## Glucosyl 9-hydroxy-3-methyldec-2-enoic acid

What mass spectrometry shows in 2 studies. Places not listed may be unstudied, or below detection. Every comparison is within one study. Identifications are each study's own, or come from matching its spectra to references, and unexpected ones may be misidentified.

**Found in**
* fruit (Eriobotrya japonica)  1 study
* fruit (Prunus armeniaca)  1 study

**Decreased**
* white-fleshed vs orange-fleshed cultivars — fruit flesh of loquat cultivars — 5.4-fold (n=7)